== Drosophila melanogaster ND-18 (NADH dehydrogenase [ubiquinone] iron-sulfur protein 4, mitochondrial) [Q9VWI0] ==

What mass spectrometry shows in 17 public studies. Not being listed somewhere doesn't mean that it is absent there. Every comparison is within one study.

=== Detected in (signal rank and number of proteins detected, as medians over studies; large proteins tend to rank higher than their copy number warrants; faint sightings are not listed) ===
• flight muscle  #180 of 2200 (1 study)
• whole body  #260 of 3100 (3 studies, 250 to 350)
• head  #490 of 4600 (4 studies, 130 to 680)
• female reproductive tract  #480 of 1700 (1 study)
• prepupa  #1200 of 6900 (1 study)
• testis  #1200 of 5700 (1 study)
• midgut  #900 of 2400 (1 study)
• male accessory gland  #710 of 1500 (1 study)
• S2R+ cells  #2700 of 4200 (1 study)

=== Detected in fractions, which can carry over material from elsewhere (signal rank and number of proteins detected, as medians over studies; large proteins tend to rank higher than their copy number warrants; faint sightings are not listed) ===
• L2-4 cells, final pellet  #430 of 3300 (1 study)
• brain, mitochondria  #350 of 2000 (1 study)
• Kc167 cells, nucleus  #500 of 3600 (1 study)
• L2-4 cells, soluble nuclear extract  #780 of 3800 (1 study)

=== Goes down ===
• POLγ exonuclease-deficient mtDNA mutator vs tamas wild-type control — fat body of third instar Drosophila melanogaster larvae — 2-fold (n=4)
• salm knockdown vs wild type — indirect flight muscles of adult Drosophila melanogaster — 2-fold (n=2)
• POLγ exonuclease-deficient mtDNA mutator vs tamas wild-type control — whole third instar Drosophila melanogaster larvae — 2.8-fold (n=4)

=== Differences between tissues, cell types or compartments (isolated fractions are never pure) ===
• jump muscle vs flight muscle — Drosophila melanogaster — 7.5-fold lower (n=2)